**Pseudomonas putida ispG 4-hydroxy-3-methylbut-2-en-1-yl diphosphate synthase (flavodoxin)**

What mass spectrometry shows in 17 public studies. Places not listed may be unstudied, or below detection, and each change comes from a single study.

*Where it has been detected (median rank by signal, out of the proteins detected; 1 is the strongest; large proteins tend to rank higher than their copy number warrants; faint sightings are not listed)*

- cultured cells; #450 of 2000 (16 studies, middle half 360 to 710)

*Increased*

- membrane-enriched fraction of cultured Pseudomonas putida BIRD-1 ΔaepXVW mutant cells; 2-aminoethylphosphonate as sole phosphorus source vs low phosphate: 2-fold (n=3)
- engineered Pseudomonas putida KT2440 strain 2162 cells; gacA deletion vs parent strain: 1.7-fold (n=4)

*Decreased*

- Pseudomonas putida KT2440 wild-type strain cultures; acetate vs glucose as carbon source: 1.8-fold (n=3)